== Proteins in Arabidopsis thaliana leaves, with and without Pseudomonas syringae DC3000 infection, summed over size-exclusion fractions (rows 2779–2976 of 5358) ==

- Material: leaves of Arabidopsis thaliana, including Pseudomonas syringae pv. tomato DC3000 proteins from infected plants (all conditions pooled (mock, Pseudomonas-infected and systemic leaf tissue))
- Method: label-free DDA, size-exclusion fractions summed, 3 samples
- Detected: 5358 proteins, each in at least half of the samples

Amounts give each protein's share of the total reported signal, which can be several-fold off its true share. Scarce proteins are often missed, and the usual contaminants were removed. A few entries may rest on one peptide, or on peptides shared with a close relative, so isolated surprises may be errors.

Dehydrodolichyl diphosphate synthase 2 (At5g58770): 12 ppm; Calcium-binding EF-hand family protein (At2g44310): 12 ppm; Flavin-containing monooxygenase FMO GS-OX1 (FMOGS-OX1): 12 ppm; Oxidoreductase, aldo/keto reductase family (PSPTO_2791) from Pseudomonas syringae: 12 ppm, detected in 2 of 3; Actin-depolymerizing factor 1 (ADF1): 12 ppm; Transcription termination factor Rho (rho) from Pseudomonas syringae: 12 ppm; Dirigent protein 20 (DIR20): 12 ppm; Alanine--tRNA ligase (alaS) from Pseudomonas syringae: 12 ppm; Translation machinery-associated protein 22 (At5g11900): 12 ppm; Histone H2B.6 (H2B): 12 ppm; Tubulin-folding cofactor E (TFCE): 12 ppm; Fe(3+)-Zn(2+) purple acid phosphatase 12 (PAP12): 12 ppm; GDSL esterase/lipase CPRD49 (CPRD49): 12 ppm; Probable carboxylesterase 8 (CXE8): 12 ppm; Vesicle docking protein (MIP3): 12 ppm; Large ribosomal subunit protein eL22y (RPL22C): 12 ppm; Signal recognition particle 14 kDa protein (SRP14): 12 ppm; Cell division cycle 5-like protein (CDC5): 12 ppm; RuvB-like helicase (ISE4): 12 ppm; Probable gamma-glutamyl hydrolase 3 (GGH3): 12 ppm.
Myosin heavy chain, embryonic smooth protein (PICL): 12 ppm; Bifunctional bis(5'-adenosyl)-triphosphatase/adenylylsulfatase FHIT (FHIT): 12 ppm; Pre-mRNA-processing factor 19 (MAC3A): 12 ppm; Acyl carrier protein 2, mitochondrial (MTACP2): 12 ppm; Ubiquitin C-terminal hydrolases superfamily protein (At4g22285): 12 ppm; AT5g05480/MOP10_2 (MOP10.2): 12 ppm; Isoleucine--tRNA ligase (ileS) from Pseudomonas syringae: 12 ppm; S-adenosyl-L-methionine-dependent methyltransferases superfamily protein (At4g02405): 12 ppm; Calmodulin-binding transcription activator 3 (CAMTA3): 12 ppm; Nuclear transcription factor Y subunit C-1 (NFYC1): 12 ppm; Cold shock protein 1 (CSP1): 12 ppm; NDR1/HIN1-like protein 3 (NHL3): 12 ppm; At1g19690 (At1g19690): 11 ppm; At3g07640 (At3g07640): 11 ppm; Mechanosensitive ion channel protein 10 (MSL10): 11 ppm; Small ribosomal subunit protein RACK1y (RACK1B): 11 ppm; Glutamyl-tRNA reductase-binding protein, chloroplastic (GLUTRBP): 11 ppm; Protein STABILIZED1 (STA1): 11 ppm; Large ribosomal subunit protein uL15y (RPL27AB): 11 ppm; Sucrose-phosphate synthase 1 (SPS1): 11 ppm.
Beta-glucosidase 46 (BGLU46): 11 ppm; Trafficking protein particle complex subunit 2-like protein (TTRAPPC2(L)): 11 ppm; Starch synthase 3, chloroplastic/amyloplastic (SS3): 11 ppm; Protein phosphatase 1 regulatory inhibitor subunit PPP1R7 homolog (At5g19680): 11 ppm; Oxidoreductase, FAD/FMN-binding protein (PSPTO_1173) from Pseudomonas syringae: 11 ppm; Large ribosomal subunit protein bL34 (rpmH) from Pseudomonas syringae: 11 ppm; At4g39820 (TRAPPC12): 11 ppm; Alpha-N-acetylglucosaminidase (NAGLU): 11 ppm; Peptidyl-prolyl cis-trans isomerase FKBP20-2, chloroplastic (FKBP20-2): 11 ppm; Homoarginine-6-hydroxylase 2-ODD-C23.1 (2ODDC23.1): 11 ppm; rRNA 2'-O-methyltransferase fibrillarin 1 (FIB1): 11 ppm; D-isomer specific 2-hydroxyacid dehydrogenase family protein (PSPTO_1215) from Pseudomonas syringae: 11 ppm; Isoamylase 1, chloroplastic (ISA1): 11 ppm; Pyridoxine/pyridoxamine 5'-phosphate oxidase 2 (PPOX2): 11 ppm; Cytochrome f (petA): 11 ppm; endopeptidase La (PSPTO_4585) from Pseudomonas syringae: 11 ppm; Fimbrin-5 (FIM5): 11 ppm; Vesicle-associated protein 4-1 (PVA41): 11 ppm; Coiled-coil protein (SCD2): 11 ppm; Histone-binding protein MSI1 (MSI1): 11 ppm.
Translation initiation factor IF-2 (infB) from Pseudomonas syringae: 11 ppm; Probable 6-phosphogluconolactonase 1 (PGL1): 11 ppm; D-3-phosphoglycerate dehydrogenase (serA) from Pseudomonas syringae: 11 ppm; Transcriptional regulator, putative (PSPTO_4315) from Pseudomonas syringae: 11 ppm; Eukaryotic translation initiation factor isoform 4G-2 (EIF(ISO)4G2): 11 ppm; AT4g03150/F4C21_7 (At4g03150): 11 ppm; Phototropic-responsive NPH3 family protein (NCH1): 11 ppm; Ribose-phosphate pyrophosphokinase 1, chloroplastic (PRS1): 11 ppm; Peroxidase 67 (PER67): 11 ppm; Arogenate dehydratase/prephenate dehydratase 2, chloroplastic (ADT2): 11 ppm; Mevalonate kinase (At5g27450): 11 ppm; Eukaryotic translation initiation factor 3 subunit D (TIF3D1): 11 ppm; AT5g10910/T30N20_180 (CMAL): 11 ppm; UDP-glycosyltransferase 89A2 (UGT89A2): 11 ppm; Adaptin ear-binding coat-associated protein 1 NECAP-1 (At3g58600): 11 ppm; Asparagine--tRNA ligase, cytoplasmic 3 (SYNC3): 11 ppm; At2g43770 (At2g43770): 11 ppm; D-aminoacyl-tRNA deacylase (GEK1): 11 ppm; Ubiquitin-like domain-containing CTD phosphatase (At4g06599): 11 ppm; Sucrose nonfermenting 4-like protein (SNF4): 11 ppm.
Large ribosomal subunit protein uL13w (RPL13AD): 11 ppm; S1 RNA binding domain protein (PSPTO_0327) from Pseudomonas syringae: 11 ppm; ABC transporter I family member 21 (ABCI21): 11 ppm; PRA1 family protein B1 (PRA1B1): 11 ppm; Tetratricopeptide repeat (TPR)-like superfamily protein (TCU2): 11 ppm; Coronamic acid synthetase CmaB (cmaB) from Pseudomonas syringae: 11 ppm, detected in 2 of 3; Transcriptional activator (DUF662) (At2g36410): 11 ppm; Ribonuclease II, chloroplastic/mitochondrial (RNR1): 11 ppm; TctC protein, putative (PSPTO_4232) from Pseudomonas syringae: 11 ppm; GDSL esterase/lipase At1g28600 (At1g28600): 11 ppm; Vacuolar-processing enzyme gamma-isozyme (At4g32940): 11 ppm; 2Fe-2S ferredoxin-like superfamily protein (At4g32590): 11 ppm; Ankyrin repeat family protein (At2g26210): 11 ppm; 1-aminocyclopropane-1-carboxylate oxidase homolog 9 (At5g43440): 11 ppm; UPF0502 protein PSPTO_2686 (PSPTO_2686) from Pseudomonas syringae: 11 ppm; Protein MOR1 (MOR1): 11 ppm; Branched-chain amino acid aminotransferase 5 / branched-chain amino acid transaminase 5 (BCAT5) (ATBCAT-5): 11 ppm; Elongation factor Ts (DUF810) (At2g25800): 11 ppm; Protein RAE1 (RAE1): 11 ppm; Peroxidase 59 (PER59): 11 ppm.
Pterin-4-alpha-carbinolamine dehydratase (phhB) from Pseudomonas syringae: 11 ppm; Lipase-like PAD4 (PAD4): 11 ppm; Proteasome assembly chaperone 2 (At3g18940): 11 ppm; DUF1995 domain protein, putative (DUF1995) (At5g27560): 11 ppm; Calcium-dependent protein kinase 4 (CPK4): 11 ppm; Beta-fructofuranosidase, insoluble isoenzyme CWINV3 (CWINV3): 11 ppm; Berberine bridge enzyme-like 1 (SEC1A): 10 ppm; Transcription regulator NOT2/NOT3/NOT5 family protein (NOT3): 10 ppm; ADP-ribosylation factor GTPase-activating protein AGD5 (AGD5): 10 ppm; Nuclear protein-like (MSJ1.11): 10 ppm; Molybdopterin synthase catalytic subunit (MOCS2): 10 ppm; Acetyltransferase, GNAT family (PSPTO_3362) from Pseudomonas syringae: 10 ppm; Serine/threonine-protein phosphatase 7 (PP7): 10 ppm; Peptidyl-prolyl cis-trans isomerase CYP19-2 (CYP19-2): 10 ppm; Ferric uptake regulation protein (fur) from Pseudomonas syringae: 10 ppm; Pectin acetylesterase 3 (PAE3): 10 ppm; Glutamyl-tRNA(Gln) amidotransferase subunit A (gatA) from Pseudomonas syringae: 10 ppm; Probable serine protease EDA2 (EDA2): 10 ppm; Chaperone protein ClpB (clpB) from Pseudomonas syringae: 10 ppm; SH3 domain-containing protein 3 (SH3P3): 10 ppm.
26S proteasome regulatory subunit (MTI20.21): 10 ppm; Coiled-coil protein (At5g11500): 10 ppm; Scarecrow-like 5 (SCL5): 10 ppm; ARM repeat superfamily protein (At5g14790): 10 ppm; Probable splicing factor 3A subunit 1 (At1g14650): 10 ppm; Nudix hydrolase 15, mitochondrial (NUDT15): 10 ppm; Divinyl chlorophyllide a 8-vinyl-reductase, chloroplastic (DVR): 10 ppm; Adenylyl-sulfate kinase 1, chloroplastic (APK1): 10 ppm; Starch synthase 2, chloroplastic/amyloplastic (SS2): 10 ppm; Arp2/3 complex 34 kDa subunit (ARPC2B): 10 ppm; Superoxide dismutase [Cu-Zn] 3 (CSD3): 10 ppm; Biotin carboxylase (accC-2) from Pseudomonas syringae: 10 ppm; Putative clathrin assembly protein At2g25430 (At2g25430): 10 ppm; Ubiquitin-conjugating enzyme E2 27 (UBC27): 10 ppm; Alpha-L-fucosidase 2 (FUC95A): 10 ppm; UDP-glycosyltransferase 75B1 (UGT75B1): 10 ppm; Delta(3,5)-Delta(2,4)-dienoyl-CoA isomerase, peroxisomal (DCI1): 10 ppm; GDP-mannose 4,6 dehydratase 1 (GMD1): 10 ppm; At4g09620 (MTERF12): 10 ppm; Large ribosomal subunit protein eL33x (RPL35AD): 10 ppm.
Glutathione S-transferase (gsT) from Pseudomonas syringae: 10 ppm; SNARE-like superfamily protein (TRAPPC2): 10 ppm; Putative caffeoyl-CoA O-methyltransferase At1g67980 (At1g67980): 10 ppm; Amine oxidase [copper-containing] gamma 1 (CuAOgamma1): 10 ppm; Lon protease (lon-2) from Pseudomonas syringae: 10 ppm; Organelle RRM domain-containing protein 6, chloroplastic (ORRM6): 10 ppm; Actin-related protein 7 (ARP7): 10 ppm; Uncharacterized protein At2g38710 (At2g38710): 10 ppm; Glycosyl hydrolase-like 10 domain-containing protein (PSPTO_A0031) from Pseudomonas syringae: 10 ppm; Chorismate mutase 3, chloroplastic (CM3): 10 ppm; Nuclear pore complex protein NUP107 (NUP107): 10 ppm; Mitogen-activated protein kinase 7 (MPK7): 10 ppm; Thioredoxin-like protein Clot (At5g42850): 10 ppm; NifU-like protein 3, chloroplastic (NIFU3): 10 ppm; Centromere/kinetochore protein zw10 homolog (ZW10): 10 ppm; V-type proton ATPase subunit d2 (VHA-d2): 10 ppm; Fructose-1,6-bisphosphatase class 1 (fbp) from Pseudomonas syringae: 10 ppm, detected in 2 of 3; AT5G14540 protein (At5g14540): 10 ppm; Auxin reponsive-like protein (At5g13360): 10 ppm; Calmodulin-4 (CAM4): 10 ppm.
Thylakoid soluble phosphoprotein (F13I12.120): 10 ppm; Pentatricopeptide repeat-containing protein At3g49240, mitochondrial (EMB1796): 10 ppm; CBS domain-containing protein CBSX1, chloroplastic (CBSX1): 10 ppm; Calponin-like domain protein (At1g20970): 10 ppm; Alkaline-phosphatase-like family protein (At4g29700): 10 ppm; 3'-5' exonuclease domain-containing protein / K homology domain-containing protein / KH domain-containing protein (At2g25910): 10 ppm; Indole glucosinolate O-methyltransferase 4 (IGMT4): 10 ppm; Heat shock protein 90-2 (HSP90-2): 10 ppm; methylmalonate-semialdehyde dehydrogenase (CoA acylating) (mmsA-3) from Pseudomonas syringae: 10 ppm; L-arabinose-binding periplasmic protein (abP) from Pseudomonas syringae: 10 ppm; Protein trichome birefringence-like 37 (TBL37): 10 ppm; Uncharacterized GPI-anchored protein At5g19250 (At5g19250): 9.9 ppm; Probable transcriptional regulatory protein PSPTO_3980 (PSPTO_3980) from Pseudomonas syringae: 9.9 ppm; Nuclear pore complex protein NUP62 (NUP62): 9.9 ppm; 6,7-dimethyl-8-ribityllumazine synthase 1 (ribH1) from Pseudomonas syringae: 9.9 ppm; Presequence protease 2, chloroplastic/mitochondrial (PREP2): 9.9 ppm; Peptidyl-prolyl cis-trans isomerase CYP20-1 (CYP20-1): 9.9 ppm; Nuclear cap-binding protein subunit 1 (ABH1): 9.9 ppm; Probable glutathione peroxidase 8 (GPX8): 9.8 ppm; ABC transporter, periplasmic substrate-binding protein, putative (PSPTO_3735) from Pseudomonas syringae: 9.8 ppm.
Tubulin-folding cofactor A (TFCA): 9.8 ppm; Structural maintenance of chromosomes protein 3 (SMC3): 9.8 ppm; GCN5-related N-acetyltransferase 2, chloroplastic (NSI): 9.8 ppm; RNI-like superfamily protein (MFC19.17): 9.8 ppm; Protein SRC2 homolog (SRC2): 9.8 ppm; SNF1-related protein kinase catalytic subunit alpha KIN10 (KIN10): 9.8 ppm; AT3g25550/MWL2_17 (At3g25545): 9.8 ppm; Homogentisate 1,2-dioxygenase (hmgA) from Pseudomonas syringae: 9.8 ppm; Phenazine biosynthesis PhzC/PhzF protein (DAAR2): 9.7 ppm; Probable pectinesterase/pectinesterase inhibitor 34 (PME34): 9.7 ppm; Acyl-acyl carrier protein thioesterase ATL3, chloroplastic (ALT3): 9.7 ppm; Uncharacterized protein At3g07460 (At3g07460): 9.7 ppm; GDSL esterase/lipase At3g14220 (At3g14220): 9.7 ppm; Eukaryotic translation initiation factor 3 subunit E (TIF3E1): 9.7 ppm; Alcohol dehydrogenase-like 7 (At5g42250): 9.7 ppm; Probable pinoresinol-lariciresinol reductase 3 (PLR3): 9.7 ppm; Amino acid ABC transporter, periplasmic amino acid-binding protein (PSPTO_5358) from Pseudomonas syringae: 9.7 ppm; Protein tas (PSPTO_2491) from Pseudomonas syringae: 9.7 ppm.